## Chlamydomonas reinhardtii CHLRE_03g145747v5 – Chorismate synthase

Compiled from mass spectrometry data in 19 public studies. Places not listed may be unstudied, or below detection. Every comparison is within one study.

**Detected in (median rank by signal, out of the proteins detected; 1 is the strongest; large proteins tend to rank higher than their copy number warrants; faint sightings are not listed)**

- cultured cells; rank 720 of 2600 (18 studies, middle half 550 to 820)

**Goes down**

- Chlamydomonas reinhardtii CC-4349 cells grown photoautotrophically | very low CO2 (24 h) vs high CO2, in wild type | 1.7x (n=6)

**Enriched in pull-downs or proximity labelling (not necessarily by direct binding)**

- anti-HA pull-downs of plastid ribosomes (uL5c-HA) from Chlamydomonas reinhardtii CC-1690 cells vs anti-HA pull-downs from Chlamydomonas reinhardtii CC-1690 cells without HA-tagged protein | uL5c-HA pull-down vs untagged control, both at 25 °C | 17x (n=3)
- anti-HA pull-downs of plastid ribosomes (uL5c-HA) from Chlamydomonas reinhardtii CC-1690 cells vs anti-HA pull-downs from Chlamydomonas reinhardtii CC-1690 cells without HA-tagged protein | uL5c-HA pull-down vs untagged control, both after 180 min at 40 °C | 17x (n=3)